## Serum energy metabolites in human sepsis-induced direct versus indirect ARDS

Adults with sepsis-induced ARDS were divided by cause. In direct ARDS the lung is injured by pneumonia. In indirect ARDS, sepsis from another site injures the lung through systemic inflammation and endothelial damage. Serum drawn within 48 hours of intensive care admission was analysed with a targeted LC-MS/MS panel of energy-metabolism intermediates.

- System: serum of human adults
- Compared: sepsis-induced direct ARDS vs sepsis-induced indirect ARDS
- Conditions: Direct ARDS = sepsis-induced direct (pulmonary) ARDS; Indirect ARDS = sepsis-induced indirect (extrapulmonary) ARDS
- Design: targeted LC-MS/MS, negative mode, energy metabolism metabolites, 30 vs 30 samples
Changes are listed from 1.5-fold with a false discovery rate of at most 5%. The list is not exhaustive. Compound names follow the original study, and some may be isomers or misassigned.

Of 16 compounds compared, none was higher and 1 lower in “Direct ARDS” than in “Indirect ARDS”.

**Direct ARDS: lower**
compound	fold change	consistent replicates
Lactic acid	1.6x	24/30

Lower lactate in direct ARDS fits the view that indirect ARDS is more tied to systemic inflammation and circulatory failure, which raise blood lactate. Individual patients vary widely, so this is a group-level difference.